Title: Serine/threonine-protein phosphatase (PPP3CC) in Sus scrofa [ENSSSCP00000010274]

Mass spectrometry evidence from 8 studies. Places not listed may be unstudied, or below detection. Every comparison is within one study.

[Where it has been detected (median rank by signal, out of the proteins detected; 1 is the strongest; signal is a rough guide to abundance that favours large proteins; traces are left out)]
• artery [rank 270 of 2100 (1 study)]
• right atrium [rank 1700 of 5200 (1 study)]
• left atrium [rank 1800 of 5200 (1 study)]
• skeletal muscle [rank 1400 of 3000 (1 study)]
• right ventricle [rank 1900 of 5000 (1 study)]
• left ventricle [rank 1900 of 5000 (1 study)]
• pancreas [rank 2900 of 6500 (2 studies, 2100 to 3800)]
• pituitary gland [rank 3000 of 6400 (1 study)]
• caudate nucleus [rank 2700 of 5100 (1 study)]
• cerebral cortex [rank 2800 of 4600 (1 study)]
• pancreatic ductal organoids [rank 5200 of 8300 (1 study)]

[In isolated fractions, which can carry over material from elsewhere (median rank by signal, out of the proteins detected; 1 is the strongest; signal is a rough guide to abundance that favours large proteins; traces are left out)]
• artery, decellularized extracellular matrix [rank 390 of 2400 (1 study)]